**UV excision repair protein RAD23 (Rad23), Drosophila melanogaster**

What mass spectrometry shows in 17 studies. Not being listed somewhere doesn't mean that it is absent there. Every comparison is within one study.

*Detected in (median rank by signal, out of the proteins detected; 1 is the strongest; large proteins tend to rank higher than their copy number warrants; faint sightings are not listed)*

- testis — no. 520 of 5700 (1 study)
- larva — no. 670 of 5100 (2 studies, 620 to 720)
- prepupa — no. 800 of 6900 (1 study)
- S2R+ cells — no. 750 of 4200 (1 study)
- whole body — no. 890 of 3100 (3 studies, 880 to 1700)
- embryo — no. 650 of 1600 (1 study)
- S2 cells — no. 640 of 1400 (1 study)
- head — no. 1300 of 5300 (3 studies, 1100 to 1400)
- S2 cells (Drosophila melanogaster with Cricket paralysis virus) — no. 680 of 1400 (1 study)
- midgut — no. 810 of 1900 (2 studies, 650 to 960)
- male accessory gland — no. 960 of 1500 (1 study)
- flight muscle — no. 1400 of 2200 (1 study)

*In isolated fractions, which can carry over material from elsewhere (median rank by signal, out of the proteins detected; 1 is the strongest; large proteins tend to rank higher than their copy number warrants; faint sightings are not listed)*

- L2-4 cells, cytoplasm — no. 500 of 3300 (1 study)
- L2-4 cells, membranes — no. 1100 of 3900 (1 study)
- L2-4 cells, soluble nuclear extract — no. 1100 of 3800 (1 study)

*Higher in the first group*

- salm knockdown vs wild type [indirect flight muscles of adult Drosophila melanogaster]: 2.4× (n=2)